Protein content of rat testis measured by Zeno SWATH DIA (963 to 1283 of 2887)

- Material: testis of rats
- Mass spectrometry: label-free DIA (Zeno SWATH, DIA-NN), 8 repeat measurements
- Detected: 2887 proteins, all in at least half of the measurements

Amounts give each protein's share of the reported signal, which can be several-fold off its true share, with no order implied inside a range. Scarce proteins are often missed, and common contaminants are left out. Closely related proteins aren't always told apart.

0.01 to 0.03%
- Abcb6 – ATP-binding cassette sub-family B member 6
- Abcd3 – ATP-binding cassette sub-family D member 3
- Abcf1 – ATP-binding cassette sub-family F member 1
- Abhd14b – Putative protein-lysine deacylase ABHD14B
- Acaa1a – 3-ketoacyl-CoA thiolase A, peroxisomal
- Acaca – Acetyl-CoA carboxylase 1
- Acad11 – Acyl-CoA dehydrogenase family member 11
- Acadl – Long-chain specific acyl-CoA dehydrogenase, mitochondrial
- Acads – Short-chain specific acyl-CoA dehydrogenase, mitochondrial
- Acat2 – Acetyl-CoA acetyltransferase, cytosolic
- Acbd6 – Acyl-CoA-binding domain-containing protein 6
- Acot1 – Acyl-coenzyme A thioesterase 1
- Acr – Acrosin
- Acsm5 – Acyl-coenzyme A synthetase ACSM5, mitochondrial
- Actl7a – Actin-like protein 7A
- Actr3 – Actin-related protein 3
- Adad1 – Adenosine deaminase domain-containing protein 1
- Adam2 – Disintegrin and metalloproteinase domain-containing protein 2
- Adrm1 – Proteasomal ubiquitin receptor ADRM1
- Agfg1 – Arf-GAP domain and FG repeat-containing protein 1
- Agt – Angiotensinogen
- Ahcyl1 – S-adenosylhomocysteine hydrolase-like protein 1
- Aimp2 – Aminoacyl tRNA synthase complex-interacting multifunctional protein 2
- Ak1 – Adenylate kinase isoenzyme 1
- Ak3 – GTP:AMP phosphotransferase AK3, mitochondrial
- Aldh1l1 – Cytosolic 10-formyltetrahydrofolate dehydrogenase
- Aldh3a2 – Aldehyde dehydrogenase family 3 member A2
- Allc – Probable inactive allantoicase
- Ank3 – Ankyrin-3
- Apex1 – DNA repair nuclease/redox regulator APEX1
- Apmap – Adipocyte plasma membrane-associated protein
- Apob – Apolipoprotein B-100
- Arf6 – ADP-ribosylation factor 6
- Arhgef7 – Rho guanine nucleotide exchange factor 7
- Arpc1a – Actin-related protein 2/3 complex subunit 1A
- Arpc5 – Actin-related protein 2/3 complex subunit 5
- Arpp19 – cAMP-regulated phosphoprotein 19
- Asl – Argininosuccinate lyase
- Atad1 – Outer mitochondrial transmembrane helix translocase
- Atl1 – Atlastin-1
- Atp2b4 – Plasma membrane calcium-transporting ATPase 4
- Atp5mk – ATP synthase F(0) complex subunit k, mitochondrial
- Atp6v1b2 – V-type proton ATPase subunit B, brain isoform
- Atp6v1f – V-type proton ATPase subunit F
- Bsn – Protein bassoon
- Bspry – B box and SPRY domain-containing protein
- C4 – Complement C4
- C9 – Complement component C9
- Calb2 – Calretinin
- Caprin1 – Caprin-1
- Cc2d1a – Coiled-coil and C2 domain-containing protein 1A
- Ccdc91 – Coiled-coil domain-containing protein 91
- Ccs – Copper chaperone for superoxide dismutase
- Cdc5l – Cell division cycle 5-like protein
- Cdk5 – Cyclin-dependent kinase 5
- Chid1 – Chitinase domain-containing protein 1
- Chmp3 – Charged multivesicular body protein 3
- Chtop – Chromatin target of PRMT1 protein
- Ciapin1 – Anamorsin
- Ckmt2 – Creatine kinase S-type, mitochondrial
- Cmas – N-acylneuraminate cytidylyltransferase
- Cmpk1 – UMP-CMP kinase
- Col5a1 – Collagen alpha-1(V) chain
- Cops3 – COP9 signalosome complex subunit 3
- Cpq – Carboxypeptidase Q
- Cps1 – Carbamoyl-phosphate synthase [ammonia], mitochondrial
- Cpt1a – Carnitine O-palmitoyltransferase 1, liver isoform
- Cpt1b – Carnitine O-palmitoyltransferase 1, muscle isoform
- Crkl – Crk-like protein
- Crym – Ketimine reductase mu-crystallin
- Cryz – Quinone oxidoreductase
- Csde1 – Cold shock domain-containing protein E1
- Cst3 – Cystatin-C
- Ctnnbl1 – Beta-catenin-like protein 1
- Ctsl – Procathepsin L
- Cyb5a – Cytochrome b5
- Cyb5r1 – NADH-cytochrome b5 reductase 1
- Cyp11a1 – Cholesterol side-chain cleavage enzyme, mitochondrial
- Cyp1b1 – Cytochrome P450 1B1
- Cyp51a1 – Lanosterol 14-alpha demethylase
- Cyth2 – Cytohesin-2
- Czib – CXXC motif containing zinc binding protein
- Dctn1 – Dynactin subunit 1
- Dcx – Neuronal migration protein doublecortin
- Ddah2 – Putative hydrolase DDAH2
- Ddx25 – ATP-dependent RNA helicase DDX25
- Ddx46 – Probable ATP-dependent RNA helicase DDX46
- Dhcr7 – 7-dehydrocholesterol reductase
- Dmac2l – ATP synthase subunit s, mitochondrial
- Dnajc8 – DnaJ homolog subfamily C member 8
- Dnal1 – Dynein axonemal light chain 1
- Dpcd – Protein DPCD
- Dpy30 – Protein dpy-30 homolog
- Dpysl3 – Dihydropyrimidinase-related protein 3
- Dpysl4 – Dihydropyrimidinase-related protein 4
- Dpysl5 – Dihydropyrimidinase-related protein 5
- Dync1li1 – Cytoplasmic dynein 1 light intermediate chain 1
- Efhd2 – EF-hand domain-containing protein D2
- Eif2b3 – Translation initiation factor eIF2B subunit gamma
- Eif3g – Eukaryotic translation initiation factor 3 subunit G
- Eif3h – Eukaryotic translation initiation factor 3 subunit H
- Eif3j – Eukaryotic translation initiation factor 3 subunit J
- Eif4h – Eukaryotic translation initiation factor 4H
- Eif5b – Eukaryotic translation initiation factor 5B
- Entpd2 – Ectonucleoside triphosphate diphosphohydrolase 2
- Etfdh – Electron transfer flavoprotein-ubiquinone oxidoreductase, mitochondrial
- Exoc4 – Exocyst complex component 4
- F2 – Prothrombin
- Faf2 – FAS-associated factor 2
- Fahd2a – Oxaloacetate tautomerase Fahd2a, mitochondrial
- Fbp1 – Fructose-1,6-bisphosphatase 1
- Fbxo7 – F-box only protein 7
- Fhl5 – Four and a half LIM domains protein 5
- Fkbp6 – Inactive peptidyl-prolyl cis-trans isomerase FKBP6
- Fkbp9 – Peptidyl-prolyl cis-trans isomerase FKBP9
- Fyttd1 – UAP56-interacting factor
- Gdpd1 – Lysophospholipase D GDPD1
- Gpx3 – Glutathione peroxidase 3
- Grm1 – Metabotropic glutamate receptor 1
- Grpel1 – GrpE protein homolog 1, mitochondrial
- Hacl1 – 2-hydroxyacyl-CoA lyase 1
- Hck – Tyrosine-protein kinase HCK
- Hdgfl3 – Hepatoma-derived growth factor-related protein 3
- Hdlbp – Vigilin
- Hexa – Beta-hexosaminidase subunit alpha
- Hk2 – Hexokinase-2
- Hp1bp3 – Heterochromatin protein 1-binding protein 3
- Hsd17b11 – Estradiol 17-beta-dehydrogenase 11
- Hsd17b8 – (3R)-3-hydroxyacyl-CoA dehydrogenase
- Hsdl2 – Hydroxysteroid dehydrogenase-like protein 2
- Htra4 – Serine protease HTR4
- Ide – Insulin-degrading enzyme
- Idi1 – Isopentenyl-diphosphate Delta-isomerase 1
- Impdh2 – Inosine-5'-monophosphate dehydrogenase 2
- Ist1 – IST1 homolog
- Itgb1 – Integrin beta-1
- Ivd – Isovaleryl-CoA dehydrogenase, mitochondrial
- Izumo1 – Izumo sperm-egg fusion protein 1
- Katnal1 – Katanin p60 ATPase-containing subunit A-like 1
- Kif27 – Kinesin-like protein KIF27
- Kif2a – Kinesin-like protein KIF2A
- Kif3c – Kinesin-like protein KIF3C
- Krt18 – Keratin, type I cytoskeletal 18
- Kyat3 – Kynurenine--oxoglutarate transaminase 3
- Lamb2 – Laminin subunit beta-2
- Lamp2 – Lysosome-associated membrane glycoprotein 2
- Lasp1 – LIM and SH3 domain protein 1
- Lonp1 – Lon protease homolog, mitochondrial
- Lpcat3 – Lysophospholipid acyltransferase 5
- Lrpap1 – Alpha-2-macroglobulin receptor-associated protein
- Lrrc8a – Volume-regulated anion channel subunit LRRC8A
- Lrrfip2 – Leucine-rich repeat flightless-interacting protein 2
- Lss – Lanosterol synthase
- Lyar – Cell growth-regulating nucleolar protein
- Lyn – Tyrosine-protein kinase Lyn
- Macf1 – Microtubule-actin cross-linking factor 1
- Magoh – Protein mago nashi homolog
- Maoa – Amine oxidase [flavin-containing] A
- Map1b – Microtubule-associated protein 1B
- Map2k1 – Dual specificity mitogen-activated protein kinase kinase 1
- Mapk14 – Mitogen-activated protein kinase 14
- Mat1a – S-adenosylmethionine synthase isoform type-1
- Ment – Protein MENT
- Mgat4d – Alpha-1,3-mannosyl-glycoprotein 4-beta-N-acetylglucosaminyltransferase-like protein MGAT4D
- Mink1 – Misshapen-like kinase 1
- Mipep – Mitochondrial intermediate peptidase
- Mns1 – Meiosis-specific nuclear structural protein 1
- Mogs – Mannosyl-oligosaccharide glucosidase
- Mpst – 3-mercaptopyruvate sulfurtransferase
- Msrb2 – Methionine-R-sulfoxide reductase B2, mitochondrial
- Mvp – Major vault protein
- Myg1 – MYG1 exonuclease
- Myo1c – Unconventional myosin-Ic
- Naa11 – N-alpha-acetyltransferase 11
- Naaa – N-acylethanolamine-hydrolyzing acid amidase
- Nae1 – NEDD8-activating enzyme E1 regulatory subunit
- Nampt – Nicotinamide phosphoribosyltransferase
- Napa – Alpha-soluble NSF attachment protein
- Naxd – ATP-dependent (S)-NAD(P)H-hydrate dehydratase
- Ndufa9 – NADH dehydrogenase [ubiquinone] 1 alpha subcomplex subunit 9, mitochondrial
- Ndufs2 – NADH dehydrogenase [ubiquinone] iron-sulfur protein 2, mitochondrial
- Ndufs4 – NADH dehydrogenase [ubiquinone] iron-sulfur protein 4, mitochondrial
- Ndufs6 – NADH dehydrogenase [ubiquinone] iron-sulfur protein 6, mitochondrial
- Nedd4 – E3 ubiquitin-protein ligase NEDD4
- Nexn – Nexilin
- Nid1 – Nidogen-1
- Nid2 – Nidogen-2
- Nme1 – Nucleoside diphosphate kinase A
- Nolc1 – Nucleolar and coiled-body phosphoprotein 1
- Nras – GTPase NRas
- Nsf – Vesicle-fusing ATPase
- Nucb1 – Nucleobindin-1
- Nudcd2 – NudC domain-containing protein 2
- Nudt3 – Diphosphoinositol polyphosphate phosphohydrolase 1
- Nup50 – Nuclear pore complex protein Nup50
- Nup85 – Nuclear pore complex protein Nup85
- Nup93 – Nuclear pore complex protein Nup93
- Ociad1 – OCIA domain-containing protein 1
- P02761 – Major urinary protein
- Pacs1 – Phosphofurin acidic cluster sorting protein 1
- Pah – Phenylalanine-4-hydroxylase
- Paics – Bifunctional phosphoribosylaminoimidazole carboxylase/phosphoribosylaminoimidazole succinocarboxamide synthetase
- Pak2 – Serine/threonine-protein kinase PAK 2
- Pdcd4 – Programmed cell death protein 4
- Pdcd6 – Programmed cell death protein 6
- Pdha1 – Pyruvate dehydrogenase E1 component subunit alpha, somatic form, mitochondrial
- Pepd – Xaa-Pro dipeptidase
- Pfdn2 – Prefoldin subunit 2
- Pfkfb1 – 6-phosphofructo-2-kinase/fructose-2,6-bisphosphatase 1
- Pfkl – ATP-dependent 6-phosphofructokinase, liver type
- Pfkm – ATP-dependent 6-phosphofructokinase, muscle type
- Pgm1 – Phosphoglucomutase-1
- Pgrmc2 – Membrane-associated progesterone receptor component 2
- Pi4ka – Phosphatidylinositol 4-kinase alpha
- Pla2g6 – 85/88 kDa calcium-independent phospholipase A2
- Pmpcb – Mitochondrial-processing peptidase subunit beta
- Pole3 – DNA polymerase epsilon subunit 3
- Por – NADPH--cytochrome P450 reductase
- Ppm1b – Protein phosphatase 1B
- Ppm1g – Protein phosphatase 1G
- Ppp1ca – Serine/threonine-protein phosphatase PP1-alpha catalytic subunit
- Ppp6c – Serine/threonine-protein phosphatase 6 catalytic subunit
- Prep – Prolyl endopeptidase
- Psmd9 – 26S proteasome non-ATPase regulatory subunit 9
- Ptgr2 – Prostaglandin reductase 2
- Ptk2 – Focal adhesion kinase 1
- Pura – Transcriptional activator protein Pur-alpha
- Pycr2 – Pyrroline-5-carboxylate reductase 2
- Q66H24 – Uncharacterized protein C9orf40 homolog
- Q6AYN3 – Uncharacterized protein C10orf62 homolog
- Qars1 – Glutamine--tRNA ligase
- Qki – KH domain-containing RNA-binding protein QKI
- Rab10 – Ras-related protein Rab-10
- Rab21 – Ras-related protein Rab-21
- Rap1a – Ras-related protein Rap-1A
- Rbm3 – RNA-binding protein 3
- Rexo2 – Oligoribonuclease, mitochondrial
- Rheb – GTP-binding protein Rheb
- Rlc-a – Myosin regulatory light chain RLC-A
- Rps27l – Small ribosomal subunit protein eS27-like
- Rps29 – Small ribosomal subunit protein uS14
- Rras – Ras-related protein R-Ras
- Rtn4 – Reticulon-4
- Sbds – Ribosome maturation protein SBDS
- Sbno1 – Protein strawberry notch homolog 1
- Scfd1 – Sec1 family domain-containing protein 1
- Scrn1 – Secernin-1
- Sdf4 – 45 kDa calcium-binding protein
- Sdhd – Succinate dehydrogenase [ubiquinone] cytochrome b small subunit, mitochondrial
- Sec11a – Signal peptidase complex catalytic subunit SEC11A
- Sec13 – Protein SEC13 homolog
- Sec31a – Protein transport protein Sec31A
- Septin11 – Septin-11
- Serpina3m – Serine protease inhibitor A3M
- Serping1 – Plasma protease C1 inhibitor
- Sfxn3 – Sideroflexin-3
- Sh3kbp1 – SH3 domain-containing kinase-binding protein 1
- Siae – Sialate O-acetylesterase
- Sirt2 – NAD-dependent protein deacetylase sirtuin-2
- Skic8 – Superkiller complex protein 8
- Slc25a11 – Mitochondrial 2-oxoglutarate/malate carrier protein
- Slc29a1 – Equilibrative nucleoside transporter 1
- Slc4a1 – Band 3 anion transport protein
- Slc7a5 – Large neutral amino acids transporter small subunit 1
- Smcp – Sperm mitochondrial-associated cysteine-rich protein
- Smndc1 – Survival of motor neuron-related-splicing factor 30
- Smpx – Small muscular protein
- Smu1 – WD40 repeat-containing protein SMU1
- Sncg – Gamma-synuclein
- Snd1 – Staphylococcal nuclease domain-containing protein 1
- Snx1 – Sorting nexin-1
- Spata19 – Spermatogenesis-associated protein 19, mitochondrial
- Spata24 – Spermatogenesis-associated protein 24
- Spmip4 – Sperm-associated microtubule inner protein 4
- Spr – Sepiapterin reductase
- Srprb – Signal recognition particle receptor subunit beta
- Srsf9 – Serine/arginine-rich splicing factor 9
- Ssrp1 – FACT complex subunit SSRP1
- Stk24 – Serine/threonine-protein kinase 24
- Stmn2 – Stathmin-2
- Sult1a1 – Sulfotransferase 1A1
- Sult1c2a – Sulfotransferase 1C2A
- Sycp3 – Synaptonemal complex protein 3
- Syn2 – Synapsin-2
- Tars1 – Threonine--tRNA ligase 1, cytoplasmic
- Tbcel – Tubulin-specific chaperone cofactor E-like protein
- Tcea1 – Transcription elongation factor A protein 1
- Tekt4 – Tektin-4
- Tes – Testin
- Tfrc – Transferrin receptor protein 1
- Them4 – Acyl-coenzyme A thioesterase THEM4
- Timm44 – Mitochondrial import inner membrane translocase subunit TIM44
- Timm9 – Mitochondrial import inner membrane translocase subunit Tim9
- Tm9sf4 – Transmembrane 9 superfamily member 4
- Tmed7 – Transmembrane emp24 domain-containing protein 7
- Tmem43 – Transmembrane protein 43
- Tomm40 – Mitochondrial import receptor subunit TOM40 homolog
- Top1 – DNA topoisomerase 1
- Top2a – DNA topoisomerase 2-alpha
- Tor1aip1 – Torsin-1A-interacting protein 1
- Tpp1 – Tripeptidyl-peptidase 1
- Tubb2b – Tubulin beta-2B chain
- Txndc2 – Thioredoxin domain-containing protein 2
- Txnrd1 – Thioredoxin reductase 1, cytoplasmic
- Uba5 – Ubiquitin-like modifier-activating enzyme 5
- Ube2d2 – Ubiquitin-conjugating enzyme E2 D2
- Ublcp1 – Ubiquitin-like domain-containing CTD phosphatase 1
- Ubqln1 – Ubiquilin-1
- Ugt1a1 – UDP-glucuronosyltransferase 1A1
- Uso1 – General vesicular transport factor p115
- Vamp2 – Vesicle-associated membrane protein 2
- Vcpip1 – Deubiquitinating protein VCPIP1
- Vps36 – Vacuolar protein-sorting-associated protein 36
- Wbp11 – WW domain-binding protein 11
- Wdr35 – WD repeat-containing protein 35
- Wnk1 – Serine/threonine-protein kinase WNK1
- Xdh – Xanthine dehydrogenase/oxidase
- Yars1 – Tyrosine--tRNA ligase, cytoplasmic
- Ykt6 – Synaptobrevin homolog YKT6
- Zmynd10 – Zinc finger MYND domain-containing protein 10
- Zng1 – Zinc-regulated GTPase metalloprotein activator 1